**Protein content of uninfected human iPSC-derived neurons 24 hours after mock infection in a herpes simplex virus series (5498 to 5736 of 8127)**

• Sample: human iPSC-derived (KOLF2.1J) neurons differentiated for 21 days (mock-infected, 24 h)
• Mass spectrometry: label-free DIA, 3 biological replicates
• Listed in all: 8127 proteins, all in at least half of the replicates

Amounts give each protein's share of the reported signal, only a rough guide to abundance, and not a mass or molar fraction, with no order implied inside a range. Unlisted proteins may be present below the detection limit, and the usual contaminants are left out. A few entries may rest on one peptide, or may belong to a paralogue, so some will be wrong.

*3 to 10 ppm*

| gene | accession | protein name |
| --- | --- | --- |
| ADCY5 | O95622 | Adenylate cyclase type 5 |
| AHNAK | Q09666 | Neuroblast differentiation-associated protein AHNAK |
| ALDH1A1 | P00352 | Aldehyde dehydrogenase 1A1 |
| ARHGEF16 | Q5VV41 | Rho guanine nucleotide exchange factor 16 |
| ARL6IP4 | Q66PJ3 | ADP-ribosylation factor-like protein 6-interacting protein 4 |
| ATP11A | P98196 | Phospholipid-transporting ATPase IH |
| ATP6V0A2 | Q9Y487 | V-type proton ATPase 116 kDa subunit a 2 |
| BAG2 | O95816 | BAG family molecular chaperone regulator 2 |
| BAZ2B | Q9UIF8 | Bromodomain adjacent to zinc finger domain protein 2B |
| BBS7 | Q8IWZ6 | BBSome complex member BBS7 |
| BEND3 | Q5T5X7 | BEN domain-containing protein 3 |
| BMP3 | P12645 | Bone morphogenetic protein 3 |
| BRMS1L | Q5PSV4 | Breast cancer metastasis-suppressor 1-like protein |
| BRPF1 | P55201 | Peregrin |
| C3orf38 | Q5JPI3 | Uncharacterized protein C3orf38 |
| C6orf89 | Q6UWU4 | Bombesin receptor-activated protein C6orf89 |
| CABLES2 | Q9BTV7 | CDK5 and ABL1 enzyme substrate 2 |
| CBLL1 | Q75N03 | E3 ubiquitin-protein ligase Hakai |
| CCDC25 | Q86WR0 | Coiled-coil domain-containing protein 25 |
| CECR2 | Q9BXF3 | Chromatin remodeling regulator CECR2 |
| CHL1 | O00533 | Neural cell adhesion molecule L1-like protein |
| CHM | P24386 | Rab proteins geranylgeranyltransferase component A 1 |
| CHODL | Q9H9P2 | Chondrolectin |
| CLEC16A | Q2KHT3 | Protein CLEC16A |
| CLK1 | P49759 | Dual specificity protein kinase CLK1 |
| CLU | P10909 | Clusterin |
| CNKSR2 | Q8WXI2 | Connector enhancer of kinase suppressor of ras 2 |
| CNTNAP3B/CNTNAP3/CNTNAP4 | Q96NU0 | Contactin-associated protein-like 3B |
| COA1 | Q9GZY4 | Cytochrome c oxidase assembly factor 1 homolog |
| COQ8B | Q96D53 | Atypical kinase COQ8B, mitochondrial |
| CPLX1 | O14810 | Complexin-1 |
| CREB1/ATF1 | P16220 | Cyclic AMP-responsive element-binding protein 1 |
| CRTAP | O75718 | Cartilage-associated protein |
| CTDSPL2 | Q05D32 | CTD small phosphatase-like protein 2 |
| CXorf38 | Q8TB03 | Uncharacterized protein CXorf38 |
| DDR1 | Q08345 | Epithelial discoidin domain-containing receptor 1 |
| DDX10 | Q13206 | Probable ATP-dependent RNA helicase DDX10 |
| DDX51 | Q8N8A6 | ATP-dependent RNA helicase DDX51 |
| DHX37 | Q8IY37 | Probable ATP-dependent RNA helicase DHX37 |
| DHX8 | Q14562 | ATP-dependent RNA helicase DHX8 |
| DIMT1 | Q9UNQ2 | Dimethyladenosine transferase |
| DKK3 | Q9UBP4 | Dickkopf-related protein 3 |
| DNAAF10 | Q96MX6 | Dynein axonemal assembly factor 10 |
| DNAH5/DNAH8 | Q8TE73 | Dynein axonemal heavy chain 5 |
| DOC2A | Q14183 | Double C2-like domain-containing protein alpha |
| DOP1A | Q5JWR5 | Protein DOP1A |
| DPF1 | Q92782 | Zinc finger protein neuro-d4 |
| DPP8 | Q6V1X1 | Dipeptidyl peptidase 8 |
| EHMT1 | Q9H9B1 | Histone-lysine N-methyltransferase EHMT1 |
| EIF1AD | Q8N9N8 | Probable RNA-binding protein EIF1AD |
| ELAPOR1 | Q6UXG2 | Endosome/lysosome-associated apoptosis and autophagy regulator 1 |
| EPDR1 | Q9UM22 | Mammalian ependymin-related protein 1 |
| FADS3 | Q9Y5Q0 | Fatty acid desaturase 3 |
| FAM136A | Q96C01 | Protein FAM136A |
| FAM200C | Q8IZ13 | Protein FAM200C |
| FAM234A | Q9H0X4 | Protein FAM234A |
| FAM241B | Q96D05 | Protein FAM241B |
| FHL3 | Q13643 | Four and a half LIM domains protein 3 |
| FIGNL2 | A6NMB9 | Fidgetin-like protein 2 |
| FIZ1 | Q96SL8 | Flt3-interacting zinc finger protein 1 |
| FLCN | Q8NFG4 | Folliculin |
| GAL3ST3 | Q96A11 | Galactose-3-O-sulfotransferase 3 |
| GALNT11 | Q8NCW6 | Polypeptide N-acetylgalactosaminyltransferase 11 |
| GALNT17 | Q6IS24 | Polypeptide N-acetylgalactosaminyltransferase 17 |
| GLE1 | Q53GS7 | mRNA export factor GLE1 |
| GLRX | P35754 | Glutaredoxin-1 |
| GPRC5B | Q9NZH0 | G-protein coupled receptor family C group 5 member B |
| GPX3 | P22352 | Glutathione peroxidase 3 |
| GRB10 | Q13322 | Growth factor receptor-bound protein 10 |
| GREB1L | Q9C091 | GREB1-like protein |
| GRIA2 | P42262 | Glutamate receptor 2 |
| GSKIP | Q9P0R6 | GSK3B-interacting protein |
| GTF2E2 | P29084 | Transcription initiation factor IIE subunit beta |
| GTF2H4 | Q92759 | General transcription factor IIH subunit 4 |
| GTPBP10 | A4D1E9 | GTP-binding protein 10 |
| HACD2 | Q6Y1H2 | Very-long-chain (3R)-3-hydroxyacyl-CoA dehydratase 2 |
| HDAC5 | Q9UQL6 | Histone deacetylase 5 |
| HECA | Q9UBI9 | Headcase protein homolog |
| HELLS | Q9NRZ9 | Lymphoid-specific helicase |
| HMCES | Q96FZ2 | Abasic site processing protein HMCES |
| HPCAL4 | Q9UM19 | Hippocalcin-like protein 4 |
| IDUA | P35475 | Alpha-L-iduronidase |
| ING1 | Q9UK53 | Inhibitor of growth protein 1 |
| ITPRIP | Q8IWB1 | Inositol 1,4,5-trisphosphate receptor-interacting protein |
| KCND2 | Q9NZV8 | A-type voltage-gated potassium channel KCND2 |
| KCND3 | Q9UK17 | A-type voltage-gated potassium channel KCND3 |
| KDM2B | Q8NHM5 | Lysine-specific demethylase 2B |
| KDM4A | O75164 | Lysine-specific demethylase 4A |
| KDM5B | Q9UGL1 | Lysine-specific demethylase 5B |
| KIAA0319L | Q8IZA0 | Dyslexia-associated protein KIAA0319-like protein |
| KIAA1191 | Q96A73 | Putative monooxygenase p33MONOX |
| KIAA1217 | Q5T5P2 | Sickle tail protein homolog |
| KIF26B/KIF26A | Q2KJY2 | Kinesin-like protein KIF26B |
| KIRREL1 | Q96J84 | Kin of IRRE-like protein 1 |
| KIT | P10721 | Mast/stem cell growth factor receptor Kit |
| KRIT1 | O00522 | Krev interaction trapped protein 1 |
| LAMA5 | O15230 | Laminin subunit alpha-5 |
| LHFPL6 | Q9Y693 | LHFPL tetraspan subfamily member 6 protein |
| LPIN1 | Q14693 | Phosphatidate phosphatase LPIN1 |
| LRCH3 | Q96II8 | DISP complex protein LRCH3 |
| MAN2A1 | Q16706 | Alpha-mannosidase 2 |
| MAP2K3 | P46734 | Dual specificity mitogen-activated protein kinase kinase 3 |
| MAP2K5 | Q13163 | Dual specificity mitogen-activated protein kinase kinase 5 |
| MAP3K10 | Q02779 | Mitogen-activated protein kinase kinase kinase 10 |
| MAPK4 | P31152 | Mitogen-activated protein kinase 4 |
| MAPKAP1 | Q9BPZ7 | Target of rapamycin complex 2 subunit MAPKAP1 |
| MCOLN1 | Q9GZU1 | Mucolipin-1 |
| MED19 | A0JLT2 | Mediator of RNA polymerase II transcription subunit 19 |
| MEGF8 | Q7Z7M0 | Multiple epidermal growth factor-like domains protein 8 |
| MFSD3 | Q96ES6 | Major facilitator superfamily domain-containing protein 3 |
| MKS1 | Q9NXB0 | Tectonic-like complex member MKS1 |
| MLF2 | Q15773 | Myeloid leukemia factor 2 |
| MLST8 | Q9BVC4 | Target of rapamycin complex subunit LST8 |
| MMP3 | P08254 | Stromelysin-1 |
| MOB3B | Q86TA1 | MOB kinase activator 3B |
| MOCS1 | Q9NZB8 | Molybdenum cofactor biosynthesis protein 1 |
| MORF4L2 | Q15014 | Mortality factor 4-like protein 2 |
| MPP7 | Q5T2T1 | MAGUK p55 subfamily member 7 |
| MPV17L2 | Q567V2 | Mpv17-like protein 2 |
| MRGBP | Q9NV56 | MRG/MORF4L-binding protein |
| MRPL32 | Q9BYC8 | Large ribosomal subunit protein bL32m |
| MRTFB/MRTFA/MYOCD | Q9ULH7 | Myocardin-related transcription factor B |
| MVP | Q14764 | Major vault protein |
| MZT2A/MZT2B | Q6P582 | Mitotic-spindle organizing protein 2A |
| NADSYN1 | Q6IA69 | Glutamine-dependent NAD(+) synthetase |
| NAV2 | Q8IVL1 | Neuron navigator 2 |
| NFATC2IP | Q8NCF5 | NFATC2-interacting protein |
| NHERF2 | Q15599 | Na(+)/H(+) exchange regulatory cofactor NHE-RF2 |
| NOP16 | Q9Y3C1 | Nucleolar protein 16 |
| NPRL3 | Q12980 | GATOR1 complex protein NPRL3 |
| NPTX1 | Q15818 | Neuronal pentraxin-1 |
| NPTX2 | P47972 | Neuronal pentraxin-2 |
| NRXN3 | Q9HDB5 | Neurexin-3-beta |
| NSG1 | P42857 | Neuronal vesicle trafficking-associated protein 1 |
| NSMCE3 | Q96MG7 | Non-structural maintenance of chromosomes element 3 homolog |
| NSMCE4A | Q9NXX6 | Non-structural maintenance of chromosomes element 4 homolog A |
| NVL | O15381 | Nuclear valosin-containing protein-like |
| OLFM3 | Q96PB7 | Noelin-3 |
| OSBPL7 | Q9BZF2 | Oxysterol-binding protein-related protein 7 |
| PAK1IP1 | Q9NWT1 | p21-activated protein kinase-interacting protein 1 |
| PARD3 | Q8TEW0 | Partitioning defective 3 homolog |
| PDE4C | Q08493 | 3',5'-cyclic-AMP phosphodiesterase 4C |
| PEX6 | Q13608 | Peroxisomal ATPase PEX6 |
| PHKA1 | P46020 | Phosphorylase b kinase regulatory subunit alpha, skeletal muscle isoform |
| PHKG2 | P15735 | Phosphorylase b kinase gamma catalytic chain, liver/testis isoform |
| PLEKHA3 | Q9HB20 | Pleckstrin homology domain-containing family A member 3 |
| PLEKHO2 | Q8TD55 | Pleckstrin homology domain-containing family O member 2 |
| PLSCR3 | Q9NRY6 | Phospholipid scramblase 3 |
| PPP1R16A | Q96I34 | Protein phosphatase 1 regulatory subunit 16A |
| PRKCZ | Q05513 | Protein kinase C zeta type |
| PRPF18 | Q99633 | Pre-mRNA-splicing factor 18 |
| PSD | A5PKW4 | PH and SEC7 domain-containing protein 1 |
| PSMG4 | Q5JS54 | Proteasome assembly chaperone 4 |
| PTGIS | Q16647 | Prostacyclin synthase |
| PTPRJ | Q12913 | Receptor-type tyrosine-protein phosphatase eta |
| PYGL | P06737 | Glycogen phosphorylase, liver form |
| QKI | Q96PU8 | KH domain-containing RNA-binding protein QKI |
| RAB13 | P51153 | Ras-related protein Rab-13 |
| RAD54L2 | Q9Y4B4 | Helicase ARIP4 |
| RALGPS1 | Q5JS13 | Ras-specific guanine nucleotide-releasing factor RalGPS1 |
| RBPJL/RBPJ | Q9UBG7 | Recombining binding protein suppressor of hairless-like protein |
| RERE | Q9P2R6 | Arginine-glutamic acid dipeptide repeats protein |
| RHOQ | P17081 | Rho-related GTP-binding protein RhoQ |
| RICTOR | Q6R327 | Rapamycin-insensitive companion of mTOR |
| RIN1 | Q13671 | Ras and Rab interactor 1 |
| RNASEL | Q05823 | 2-5A-dependent ribonuclease |
| RNF213 | Q63HN8 | E3 ubiquitin-protein ligase RNF213 |
| RP9 | Q8TA86 | Retinitis pigmentosa 9 protein |
| RPS6KA5/RPS6KA4 | O75582 | Ribosomal protein S6 kinase alpha-5 |
| RTN4RL1 | Q86UN2 | Reticulon-4 receptor-like 1 |
| S100A10 | P60903 | Protein S100-A10 |
| SAMD1 | Q6SPF0 | Sterile alpha motif domain-containing protein 1 |
| SCRN2 | Q96FV2 | Secernin-2 |
| SGSM3 | Q96HU1 | Small G protein signaling modulator 3 |
| SH3RF1 | Q7Z6J0 | E3 ubiquitin-protein ligase SH3RF1 |
| SLC25A19 | Q9HC21 | Mitochondrial thiamine pyrophosphate carrier |
| SLC25A25 | Q6KCM7 | Mitochondrial adenyl nucleotide antiporter SLC25A25 |
| SLC25A44 | Q96H78 | Solute carrier family 25 member 44 |
| SLC27A1 | Q6PCB7 | Long-chain fatty acid transport protein 1 |
| SLC2A6 | Q9UGQ3 | Solute carrier family 2, facilitated glucose transporter member 6 |
| SLC6A6 | P31641 | Sodium- and chloride-dependent taurine transporter |
| SLC6A9 | P48067 | Sodium- and chloride-dependent glycine transporter 1 |
| SMC5 | Q8IY18 | Structural maintenance of chromosomes protein 5 |
| SNIP1 | Q8TAD8 | Smad nuclear-interacting protein 1 |
| SNRPC | P09234 | U1 small nuclear ribonucleoprotein C |
| SNX13 | Q9Y5W8 | Sorting nexin-13 |
| SNX14 | Q9Y5W7 | Sorting nexin-14 |
| SORCS3 | Q9UPU3 | VPS10 domain-containing receptor SorCS3 |
| SPAG7 | O75391 | Sperm-associated antigen 7 |
| SPATA20 | Q8TB22 | Spermatogenesis-associated protein 20 |
| SPPL2A | Q8TCT8 | Signal peptide peptidase-like 2A |
| STX17 | P56962 | Syntaxin-17 |
| STXBP5L | Q9Y2K9 | Syntaxin-binding protein 5-like |
| SYNGAP1 | Q96PV0 | Ras/Rap GTPase-activating protein SynGAP |
| SYT6 | Q5T7P8 | Synaptotagmin-6 |
| TBC1D16 | Q8TBP0 | TBC1 domain family member 16 |
| TBC1D22A | Q8WUA7 | TBC1 domain family member 22A |
| TCEA2 | Q15560 | Transcription elongation factor A protein 2 |
| TCF20 | Q9UGU0 | Transcription factor 20 |
| TENM3 | Q9P273 | Teneurin-3 |
| TEX264 | Q9Y6I9 | Testis-expressed protein 264 |
| THADA | Q6YHU6 | tRNA (32-2'-O)-methyltransferase regulator THADA |
| THAP12 | O43422 | 52 kDa repressor of the inhibitor of the protein kinase |
| TIAM1 | Q13009 | Rho guanine nucleotide exchange factor TIAM1 |
| TKTL2 | Q9H0I9 | Transketolase-like protein 2 |
| TLK1/TLK2 | Q9UKI8 | Serine/threonine-protein kinase tousled-like 1 |
| TM9SF1 | O15321 | Transmembrane 9 superfamily member 1 |
| TMED3 | Q9Y3Q3 | Transmembrane emp24 domain-containing protein 3 |
| TMEM120B | A0PK00 | Transmembrane protein 120B |
| TMEM126B | Q8IUX1 | Complex I assembly factor TMEM126B, mitochondrial |
| TMEM143 | Q96AN5 | Transmembrane protein 143 |
| TMEM186 | Q96B77 | Transmembrane protein 186 |
| TNS1 | Q9HBL0 | Tensin-1 |
| TOR1B | O14657 | Torsin-1B |
| TRABD | Q9H4I3 | TraB domain-containing protein |
| TRIM13 | O60858 | E3 ubiquitin-protein ligase TRIM13 |
| TSEN34 | Q9BSV6 | tRNA-splicing endonuclease subunit Sen34 |
| TSPAN7 | P41732 | Tetraspanin-7 |
| TXNDC16 | Q9P2K2 | Thioredoxin domain-containing protein 16 |
| UBL3 | O95164 | Ubiquitin-like protein 3 |
| UBQLN2 | Q9UHD9 | Ubiquilin-2 |
| ULBP3 | Q9BZM4 | UL16-binding protein 3 |
| UQCR11 | O14957 | Cytochrome b-c1 complex subunit 10 |
| URB1 | O60287 | Nucleolar pre-ribosomal-associated protein 1 |
| VAMP7 | P51809 | Vesicle-associated membrane protein 7 |
| VPS13D | Q5THJ4 | Intermembrane lipid transfer protein VPS13D |
| WAPL | Q7Z5K2 | Wings apart-like protein homolog |
| WDR4 | P57081 | tRNA (guanine-N(7)-)-methyltransferase non-catalytic subunit WDR4 |
| WDR73 | Q6P4I2 | Integrator complex assembly factor WDR73 |
| WFS1 | O76024 | Wolframin |
| WIZ | O95785 | Protein Wiz |
| WTAP | Q15007 | Pre-mRNA-splicing regulator WTAP |
| ZC3HAV1 | Q7Z2W4 | Zinc finger CCCH-type antiviral protein 1 |
| ZDHHC21 | Q8IVQ6 | Palmitoyltransferase ZDHHC21 |
| ZDHHC6 | Q9H6R6 | Palmitoyltransferase ZDHHC6 |
| ZNF318 | Q5VUA4 | Zinc finger protein 318 |
| ZNF787 | Q6DD87 | Zinc finger protein 787 |
| ZNRF1 | Q8ND25 | E3 ubiquitin-protein ligase ZNRF1 |
| ZSWIM8 | A7E2V4 | Zinc finger SWIM domain-containing protein 8 |